# Metabolites identified in duodenum of wild-type C57BL/6N mice

Duodenum was dissected from adult wild-type littermates in a study of mice lacking BAAT, the liver enzyme that conjugates bile acids to glycine or taurine before they are secreted into bile. Bile enters the intestine at the duodenum. Metabolites were identified by matching positive-mode LC-MS/MS fragment spectra to libraries.

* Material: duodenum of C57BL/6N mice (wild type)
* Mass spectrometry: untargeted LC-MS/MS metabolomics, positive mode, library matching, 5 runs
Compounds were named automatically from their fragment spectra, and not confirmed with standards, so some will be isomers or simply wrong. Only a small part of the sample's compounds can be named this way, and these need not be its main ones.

| Compound | Runs seen in |
| --- | --- |
| Cholic acid | 5/5 |
| Glu-Tyr | 5/5 |
| N6-Succinyladenosine | 5/5 |
| Pantothenic acid | 5/5 |
| Tryptophan | 5/5 |
| Asp-Phe | 4/5 |
| Asparaginyl-phenylalanine | 4/5 |
| gamma-Glutamylmethionine | 4/5 |
| Glycocholic acid | 4/5 |
| Glycyl-phenylalanine | 4/5 |
| Met-Phe | 4/5 |
| Thr-Phe | 4/5 |
| Val-Tyr | 4/5 |
| Gly-Tyr | 3/5 |
| Thr-Met | 3/5 |
| Trp-Phe | 3/5 |
| Met-Val | 2/5 |
| Riboflavin | 2/5 |
| Tyrosyl-Valine | 2/5 |

Many short peptides such as Asp-Phe, Met-Phe and Val-Tyr were matched, in keeping with protein digestion in the upper small intestine. Cholic acid and glycocholic acid were both matched; taurine conjugates, the main form in mice, were not among the library matches.